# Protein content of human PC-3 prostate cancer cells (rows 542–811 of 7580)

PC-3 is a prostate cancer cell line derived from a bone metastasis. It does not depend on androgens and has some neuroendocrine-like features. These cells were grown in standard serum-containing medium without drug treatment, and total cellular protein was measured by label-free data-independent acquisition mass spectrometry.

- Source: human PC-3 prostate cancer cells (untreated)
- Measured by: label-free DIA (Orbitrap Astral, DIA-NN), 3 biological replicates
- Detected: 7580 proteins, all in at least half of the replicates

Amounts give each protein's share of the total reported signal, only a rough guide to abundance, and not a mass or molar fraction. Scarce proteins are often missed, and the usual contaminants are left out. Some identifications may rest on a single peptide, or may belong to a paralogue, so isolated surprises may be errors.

| Rank | Gene name | Name | Amount (ppm) |
| --- | --- | --- | --- |
| 542 | ARHGDIA | Rho GDP-dissociation inhibitor 1 | 350 |
| 543 | TFAM | Transcription factor A, mitochondrial | 350 |
| 544 | MANF | Mesencephalic astrocyte-derived neurotrophic factor | 350 |
| 545 | BCAP31 | B-cell receptor-associated protein 31 | 350 |
| 546 | SRI | Sorcin | 350 |
| 547 | EIF4G2 | Eukaryotic translation initiation factor 4 gamma 2 | 350 |
| 548 | PDCD5 | Programmed cell death protein 5 | 350 |
| 549 | RPS16 | Small ribosomal subunit protein uS9 | 350 |
| 550 | RBM8A | RNA-binding protein 8A | 350 |
| 551 | DIXDC1 | Dixin | 350 |
| 552 | SNX3 | Sorting nexin-3 | 350 |
| 553 | LACTB2 | Endoribonuclease LACTB2 | 350 |
| 554 | SRSF4/SRSF6 | Serine/arginine-rich splicing factor 4 | 340 |
| 555 | AIFM1 | Apoptosis-inducing factor 1, mitochondrial | 340 |
| 556 | DDX1 | ATP-dependent RNA helicase DDX1 | 340 |
| 557 | JPT1 | Jupiter microtubule associated homolog 1 | 340 |
| 558 | TARS3/TARS1 | Threonine--tRNA ligase 2, cytoplasmic | 340 |
| 559 | RDX | Radixin | 340 |
| 560 | PFKP | ATP-dependent 6-phosphofructokinase, platelet type | 340 |
| 561 | PSMC6 | 26S proteasome regulatory subunit 10B | 340 |
| 562 | ZNF593 | Zinc finger protein 593 | 340 |
| 563 | PGD | 6-phosphogluconate dehydrogenase, decarboxylating | 340 |
| 564 | RUVBL1 | RuvB-like 1 | 340 |
| 565 | UBE2V1 | Ubiquitin-conjugating enzyme E2 variant 1 | 340 |
| 566 | NUDCD1 | NudC domain-containing protein 1 | 340 |
| 567 | KLC1 | Kinesin light chain 1 | 340 |
| 568 | LRRC47 | Leucine-rich repeat-containing protein 47 | 340 |
| 569 | KPNA2 | Importin subunit alpha-1 | 340 |
| 570 | ADIRF | Adipogenesis regulatory factor | 340 |
| 571 | PLIN3 | Perilipin-3 | 340 |
| 572 | ARPC3 | Actin-related protein 2/3 complex subunit 3 | 330 |
| 573 | HYOU1 | Hypoxia up-regulated protein 1 | 330 |
| 574 | VAMP2/VAMP3 | Vesicle-associated membrane protein 2 | 330 |
| 575 | TXNL1 | Thioredoxin-like protein 1 | 330 |
| 576 | SARNP | SAP domain-containing ribonucleoprotein | 330 |
| 577 | CNPY2 | Protein canopy homolog 2 | 330 |
| 578 | MYBBP1A | Myb-binding protein 1A | 330 |
| 579 | SF3A1 | Splicing factor 3A subunit 1 | 330 |
| 580 | RPRD1A | Regulation of nuclear pre-mRNA domain-containing protein 1A | 330 |
| 581 | ATP5PO | ATP synthase peripheral stalk subunit OSCP, mitochondrial | 330 |
| 582 | DNAJA1 | DnaJ homolog subfamily A member 1 | 330 |
| 583 | ANP32A/ANP32CP | Acidic leucine-rich nuclear phosphoprotein 32 family member A | 330 |
| 584 | SPTBN1 | Spectrin beta chain, non-erythrocytic 1 | 330 |
| 585 | RCC1 | Regulator of chromosome condensation | 330 |
| 586 | CUTA | Protein CutA | 330 |
| 587 | TOMM20 | Mitochondrial import receptor subunit TOM20 homolog | 330 |
| 588 | ENSA | Alpha-endosulfine | 330 |
| 589 | STRAP | Serine-threonine kinase receptor-associated protein | 330 |
| 590 | ARF4 | ADP-ribosylation factor 4 | 330 |
| 591 | LAMP1 | Lysosome-associated membrane glycoprotein 1 | 330 |
| 592 | RER1 | Protein RER1 | 320 |
| 593 | EEPD1 | Endonuclease/exonuclease/phosphatase family domain-containing protein 1 | 320 |
| 594 | NOP58 | Nucleolar protein 58 | 320 |
| 595 | NDUFV2 | NADH dehydrogenase [ubiquinone] flavoprotein 2, mitochondrial | 320 |
| 596 | HSD17B4 | Peroxisomal multifunctional enzyme type 2 | 320 |
| 597 | SEC23A | Protein transport protein Sec23A | 320 |
| 598 | SEC24C | Protein transport protein Sec24C | 320 |
| 599 | PDCD6 | Programmed cell death protein 6 | 320 |
| 600 | ATP5MJ | ATP synthase F(0) complex subunit j, mitochondrial | 320 |
| 601 | RAB6A | Ras-related protein Rab-6A | 320 |
| 602 | TNPO1 | Transportin-1 | 320 |
| 603 | LTA4H | Leukotriene A-4 hydrolase | 320 |
| 604 | SEL1L | Protein sel-1 homolog 1 | 320 |
| 605 | PNPO | Pyridoxine-5'-phosphate oxidase | 320 |
| 606 | ATP6V1A | V-type proton ATPase catalytic subunit A | 320 |
| 607 | RRP8 | Ribosomal RNA-processing protein 8 | 320 |
| 608 | GSPT2 | Eukaryotic peptide chain release factor GTP-binding subunit ERF3B | 320 |
| 609 | COX7B | Cytochrome c oxidase subunit 7B, mitochondrial | 320 |
| 610 | RPL36 | Large ribosomal subunit protein eL36 | 320 |
| 611 | FARSB | Phenylalanine--tRNA ligase beta subunit | 320 |
| 612 | PLOD3 | Multifunctional procollagen lysine hydroxylase and glycosyltransferase LH3 | 320 |
| 613 | CYB5B | Cytochrome b5 type B | 310 |
| 614 | SSR4 | Translocon-associated protein subunit delta | 310 |
| 615 | FTH1 | Ferritin heavy chain | 310 |
| 616 | PSMB7 | Proteasome subunit beta type-7 | 310 |
| 617 | MCTS1/MCTS2 | Malignant T-cell-amplified sequence 1 | 310 |
| 618 | ERO1A | ERO1-like protein alpha | 310 |
| 619 | RPS17 | Small ribosomal subunit protein eS17 | 310 |
| 620 | UBE2L3/UBE2L5 | Ubiquitin-conjugating enzyme E2 L3 | 310 |
| 621 | PSMD2 | 26S proteasome non-ATPase regulatory subunit 2 | 310 |
| 622 | TRMT112 | Multifunctional methyltransferase subunit TRM112-like protein | 310 |
| 623 | COLGALT1 | Procollagen galactosyltransferase 1 | 310 |
| 624 | ENAH | Protein enabled homolog | 310 |
| 625 | ACADVL | Very long-chain specific acyl-CoA dehydrogenase, mitochondrial | 310 |
| 626 | ZNF207 | BUB3-interacting and GLEBS motif-containing protein ZNF207 | 300 |
| 627 | CMPK1 | UMP-CMP kinase | 300 |
| 628 | HNRNPH3 | Heterogeneous nuclear ribonucleoprotein H3 | 300 |
| 629 | GNAS | Guanine nucleotide-binding protein G(s) subunit alpha isoforms short | 300 |
| 630 | LMAN1 | Protein ERGIC-53 | 300 |
| 631 | JPT2 | Jupiter microtubule associated homolog 2 | 300 |
| 632 | HSD17B12 | Very-long-chain 3-oxoacyl-CoA reductase | 300 |
| 633 | HSPA4 | Heat shock 70 kDa protein 4 | 300 |
| 634 | SRSF11 | Serine/arginine-rich splicing factor 11 | 300 |
| 635 | REXO2 | Oligoribonuclease, mitochondrial | 290 |
| 636 | NUP155 | Nuclear pore complex protein Nup155 | 290 |
| 637 | CSNK2A1/CSNK2A3 | Casein kinase II subunit alpha | 290 |
| 638 | CBR1 | Carbonyl reductase [NADPH] 1 | 290 |
| 639 | RPL18A | Large ribosomal subunit protein eL20 | 290 |
| 640 | ADK | Adenosine kinase | 290 |
| 641 | PLOD1 | Procollagen-lysine,2-oxoglutarate 5-dioxygenase 1 | 290 |
| 642 | DDX17 | Probable ATP-dependent RNA helicase DDX17 | 290 |
| 643 | SOD2 | Superoxide dismutase [Mn], mitochondrial | 290 |
| 644 | PDCD6IP | Programmed cell death 6-interacting protein | 290 |
| 645 | HDLBP | Vigilin | 290 |
| 646 | DLAT | Dihydrolipoyllysine-residue acetyltransferase component of pyruvate dehydrogenase complex, mitochondrial | 290 |
| 647 | U2AF1 | Splicing factor U2AF 35 kDa subunit | 290 |
| 648 | CARHSP1 | Calcium-regulated heat-stable protein 1 | 290 |
| 649 | ACADM | Medium-chain specific acyl-CoA dehydrogenase, mitochondrial | 290 |
| 650 | SF3B3 | Splicing factor 3B subunit 3 | 290 |
| 651 | UROD | Uroporphyrinogen decarboxylase | 290 |
| 652 | SQSTM1 | Sequestosome-1 | 290 |
| 653 | PSMA2 | Proteasome subunit alpha type-2 | 290 |
| 654 | LYPLA1 | Acyl-protein thioesterase 1 | 290 |
| 655 | IL18 | Interleukin-18 | 290 |
| 656 | CAND1 | Cullin-associated NEDD8-dissociated protein 1 | 290 |
| 657 | EFTUD2 | 116 kDa U5 small nuclear ribonucleoprotein component | 290 |
| 658 | MCM7 | DNA replication licensing factor MCM7 | 290 |
| 659 | KIF5C/KIF5B/KIF5A | Kinesin heavy chain isoform 5C | 290 |
| 660 | LSM7 | U6 snRNA-associated Sm-like protein LSm7 | 290 |
| 661 | EIF3A | Eukaryotic translation initiation factor 3 subunit A | 280 |
| 662 | RPS28 | Small ribosomal subunit protein eS28 | 280 |
| 663 | RAB10 | Ras-related protein Rab-10 | 280 |
| 664 | CISD1 | CDGSH iron-sulfur domain-containing protein 1 | 280 |
| 665 | SEPTIN2 | Septin-2 | 280 |
| 666 | PPP2CB/PPP2CA | Serine/threonine-protein phosphatase 2A catalytic subunit beta isoform | 280 |
| 667 | NDUFB6 | NADH dehydrogenase [ubiquinone] 1 beta subcomplex subunit 6 | 280 |
| 668 | TRIR | Telomerase RNA component interacting RNase | 280 |
| 669 | HNRNPR | Heterogeneous nuclear ribonucleoprotein R | 280 |
| 670 | SLC16A3 | Monocarboxylate transporter 4 | 280 |
| 671 | COPA | Coatomer subunit alpha | 280 |
| 672 | TMEM43 | Transmembrane protein 43 | 280 |
| 673 | PSMD8 | 26S proteasome non-ATPase regulatory subunit 8 | 280 |
| 674 | TXNDC12 | Thioredoxin domain-containing protein 12 | 280 |
| 675 | RPL15 | Large ribosomal subunit protein eL15 | 280 |
| 676 | UGT2B17/UGT2B15 | UDP-glucuronosyltransferase 2B17 | 280 |
| 677 | EIF4A3 | Eukaryotic initiation factor 4A-III | 280 |
| 678 | CLNS1A | Methylosome subunit pICln | 280 |
| 679 | PRKAR1A | cAMP-dependent protein kinase type I-alpha regulatory subunit | 280 |
| 680 | ATP5F1C | ATP synthase F(1) complex subunit gamma, mitochondrial | 280 |
| 681 | MLEC | Malectin | 280 |
| 682 | MYOF | Myoferlin | 280 |
| 683 | EIF2S3 | Eukaryotic translation initiation factor 2 subunit 3 | 280 |
| 684 | EMC1 | ER membrane protein complex subunit 1 | 280 |
| 685 | SARS1 | Serine--tRNA ligase, cytoplasmic | 280 |
| 686 | TIA1 | Cytotoxic granule associated RNA binding protein TIA1 | 280 |
| 687 | HNRNPA0 | Heterogeneous nuclear ribonucleoprotein A0 | 280 |
| 688 | PSMC3 | 26S proteasome regulatory subunit 6A | 280 |
| 689 | NDUFB2 | NADH dehydrogenase [ubiquinone] 1 beta subcomplex subunit 2, mitochondrial | 280 |
| 690 | NARF | Nuclear prelamin A recognition factor | 280 |
| 691 | MTA2 | Metastasis-associated protein MTA2 | 280 |
| 692 | MRPL45 | Large ribosomal subunit protein mL45 | 270 |
| 693 | KARS1 | Lysine--tRNA ligase | 270 |
| 694 | CRIP2 | Cysteine-rich protein 2 | 270 |
| 695 | S100A16 | Protein S100-A16 | 270 |
| 696 | CACYBP | Calcyclin-binding protein | 270 |
| 697 | BLVRB | Flavin reductase (NADPH) | 270 |
| 698 | IGF2BP3 | Insulin-like growth factor 2 mRNA-binding protein 3 | 270 |
| 699 | TRIM25 | E3 ubiquitin/ISG15 ligase TRIM25 | 270 |
| 700 | IDH3A | Isocitrate dehydrogenase [NAD] subunit alpha, mitochondrial | 270 |
| 701 | RALY | RNA-binding protein Raly | 270 |
| 702 | SFXN3 | Sideroflexin-3 | 270 |
| 703 | YWHAH | 14-3-3 protein eta | 270 |
| 704 | SNX12 | Sorting nexin-12 | 270 |
| 705 | DARS1 | Aspartate--tRNA ligase, cytoplasmic | 270 |
| 706 | RTN3 | Reticulon-3 | 270 |
| 707 | MT-CO2 | Cytochrome c oxidase subunit 2 | 270 |
| 708 | OXSR1 | Serine/threonine-protein kinase OSR1 | 270 |
| 709 | VAPB | Vesicle-associated membrane protein-associated protein B/C | 270 |
| 710 | COPB2 | Coatomer subunit beta' | 270 |
| 711 | ITGB4 | Integrin beta-4 | 270 |
| 712 | CSNK2B | Casein kinase II subunit beta | 270 |
| 713 | EIF2S2 | Eukaryotic translation initiation factor 2 subunit 2 | 270 |
| 714 | ATP5PF | ATP synthase peripheral stalk subunit F6, mitochondrial | 270 |
| 715 | DHX15/DHX16/DHX8 | ATP-dependent RNA helicase DHX15 | 270 |
| 716 | G6PD | Glucose-6-phosphate 1-dehydrogenase | 270 |
| 717 | TUBB2A/TUBB2B | Tubulin beta-2A chain | 260 |
| 718 | SEPTIN9 | Septin-9 | 260 |
| 719 | YWHAQ | 14-3-3 protein theta | 260 |
| 720 | SF3A2 | Splicing factor 3A subunit 2 | 260 |
| 721 | NUP98 | Nuclear pore complex protein Nup98-Nup96 | 260 |
| 722 | PDXK | Pyridoxal kinase | 260 |
| 723 | IMMT | MICOS complex subunit MIC60 | 260 |
| 724 | LSM8 | U6 snRNA-associated Sm-like protein LSm8 | 260 |
| 725 | SF1 | Splicing factor 1 | 260 |
| 726 | CHMP4B | Charged multivesicular body protein 4b | 260 |
| 727 | DBN1 | Drebrin | 260 |
| 728 | CHMP4A | Charged multivesicular body protein 4a | 260 |
| 729 | CLTB | Clathrin light chain B | 260 |
| 730 | ZRANB2 | Zinc finger Ran-binding domain-containing protein 2 | 260 |
| 731 | PRPF8 | Pre-mRNA-processing-splicing factor 8 | 260 |
| 732 | IARS1 | Isoleucine--tRNA ligase, cytoplasmic | 260 |
| 733 | TMEM245 | Transmembrane protein 245 | 260 |
| 734 | CPT1A | Carnitine O-palmitoyltransferase 1, liver isoform | 260 |
| 735 | PSMD13 | 26S proteasome non-ATPase regulatory subunit 13 | 260 |
| 736 | PHF5A | PHD finger-like domain-containing protein 5A | 260 |
| 737 | NDUFS2 | NADH dehydrogenase [ubiquinone] iron-sulfur protein 2, mitochondrial | 250 |
| 738 | P4HA1 | Prolyl 4-hydroxylase subunit alpha-1 | 250 |
| 739 | ZPR1 | Zinc finger protein ZPR1 | 250 |
| 740 | DDB1 | DNA damage-binding protein 1 | 250 |
| 741 | RTRAF | RNA transcription, translation and transport factor protein | 250 |
| 742 | PSMC2 | 26S proteasome regulatory subunit 7 | 250 |
| 743 | SCAMP3 | Secretory carrier-associated membrane protein 3 | 250 |
| 744 | COPE | Coatomer subunit epsilon | 250 |
| 745 | RNPS1 | RNA-binding protein with serine-rich domain 1 | 250 |
| 746 | APMAP | Adipocyte plasma membrane-associated protein | 250 |
| 747 | MRPL13 | Large ribosomal subunit protein uL13m | 250 |
| 748 | CCDC124 | Coiled-coil domain-containing protein 124 | 250 |
| 749 | RBBP6 | E3 ubiquitin-protein ligase RBBP6 | 250 |
| 750 | ATP8 | ATP synthase complex subunit 8 | 250 |
| 751 | SNRPC | U1 small nuclear ribonucleoprotein C | 250 |
| 752 | EIF3I | Eukaryotic translation initiation factor 3 subunit I | 250 |
| 753 | PUF60 | Poly(U)-binding-splicing factor PUF60 | 250 |
| 754 | NT5DC3 | 5'-nucleotidase domain-containing protein 3 | 250 |
| 755 | OPA1 | Dynamin-like GTPase OPA1, mitochondrial | 250 |
| 756 | MTHFD2 | Bifunctional methylenetetrahydrofolate dehydrogenase/cyclohydrolase, mitochondrial | 250 |
| 757 | DNM1L | Dynamin-1-like protein | 250 |
| 758 | ETFA | Electron transfer flavoprotein subunit alpha, mitochondrial | 250 |
| 759 | GNG12 | Guanine nucleotide-binding protein G(I)/G(S)/G(O) subunit gamma-12 | 250 |
| 760 | UBQLN1 | Ubiquilin-1 | 250 |
| 761 | PRPS2/PRPS1L1/PRPS1 | Ribose-phosphate pyrophosphokinase 2 | 250 |
| 762 | KIF14 | Kinesin-like protein KIF14 | 250 |
| 763 | F4ZW65 | NF90b | 250 |
| 764 | API5 | Apoptosis inhibitor 5 | 250 |
| 765 | SFXN1 | Sideroflexin-1 | 250 |
| 766 | VTA1 | Vacuolar protein sorting-associated protein VTA1 homolog | 240 |
| 767 | HSPH1 | Heat shock protein 105 kDa | 240 |
| 768 | NPEPPS/NPEPPSL1 | Puromycin-sensitive aminopeptidase | 240 |
| 769 | BAG2 | BAG family molecular chaperone regulator 2 | 240 |
| 770 | RBL1 | Retinoblastoma-like protein 1 | 240 |
| 771 | YARS1 | Tyrosine--tRNA ligase, cytoplasmic | 240 |
| 772 | BUB3 | Mitotic checkpoint protein BUB3 | 240 |
| 773 | SUPT16H | FACT complex subunit SPT16 | 240 |
| 774 | TNPO2 | Transportin-2 | 240 |
| 775 | USP14 | Ubiquitin carboxyl-terminal hydrolase 14 | 240 |
| 776 | MTDH | Protein LYRIC | 240 |
| 777 | SDHA | Succinate dehydrogenase [ubiquinone] flavoprotein subunit, mitochondrial | 240 |
| 778 | HSPA4L | Heat shock 70 kDa protein 4L | 240 |
| 779 | ECH1 | Delta(3,5)-Delta(2,4)-dienoyl-CoA isomerase, mitochondrial | 240 |
| 780 | PPIH | Peptidyl-prolyl cis-trans isomerase H | 240 |
| 781 | TWF1/TWF2 | Twinfilin-1 | 240 |
| 782 | ALDH7A1 | Alpha-aminoadipic semialdehyde dehydrogenase | 240 |
| 783 | RBM17 | Splicing factor 45 | 240 |
| 784 | SRSF9 | Serine/arginine-rich splicing factor 9 | 240 |
| 785 | EEF1A1 | EEF1A1 protein | 240 |
| 786 | MRPL50 | Large ribosomal subunit protein mL50 | 240 |
| 787 | RBM14 | RNA-binding protein 14 | 240 |
| 788 | DHCR7 | 7-dehydrocholesterol reductase | 240 |
| 789 | RANGAP1 | Ran GTPase-activating protein 1 | 240 |
| 790 | PDLIM5 | PDZ and LIM domain protein 5 | 240 |
| 791 | DFFA | DNA fragmentation factor subunit alpha | 240 |
| 792 | ATOX1 | Copper transport protein ATOX1 | 240 |
| 793 | AHNAK2 | Protein AHNAK2 | 240 |
| 794 | PPP1CC/PPP1CA/PPP1CB | Serine/threonine-protein phosphatase PP1-gamma catalytic subunit | 240 |
| 795 | LMNB2 | Lamin-B2 | 240 |
| 796 | FARSA | Phenylalanine--tRNA ligase alpha subunit | 240 |
| 797 | NIT2 | Omega-amidase NIT2 | 240 |
| 798 | RCC2 | Protein RCC2 | 240 |
| 799 | RPL35 | Large ribosomal subunit protein uL29 | 240 |
| 800 | TRMT10C | tRNA methyltransferase 10 homolog C | 240 |
| 801 | STOML2 | Stomatin-like protein 2, mitochondrial | 230 |
| 802 | RBBP4 | Histone-binding protein RBBP4 | 230 |
| 803 | OCIAD1 | OCIA domain-containing protein 1 | 230 |
| 804 | MRPS16 | Small ribosomal subunit protein bS16m | 230 |
| 805 | SEC61A1/SEC61A2 | Protein transport protein Sec61 subunit alpha isoform 1 | 230 |
| 806 | RPN1 | Dolichyl-diphosphooligosaccharide--protein glycosyltransferase subunit 1 | 230 |
| 807 | PAK2 | Serine/threonine-protein kinase PAK 2 | 230 |
| 808 | PDCD10 | Programmed cell death protein 10 | 230 |
| 809 | PDHB | Pyruvate dehydrogenase E1 component subunit beta, mitochondrial | 230 |
| 810 | RAB5B | Ras-related protein Rab-5B | 230 |
| 811 | BZW2 | eIF5-mimic protein 1 | 230 |